# Danio rerio mrps21, 28S ribosomal protein S21, mitochondrial

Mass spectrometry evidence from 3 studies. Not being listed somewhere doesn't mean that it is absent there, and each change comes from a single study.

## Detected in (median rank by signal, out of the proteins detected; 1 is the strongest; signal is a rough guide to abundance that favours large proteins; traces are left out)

• embryo | rank 1900 of 3800 (1 study)
• liver | rank 3000 of 5200 (1 study)
• PAC2 cells | rank 4300 of 6400 (1 study)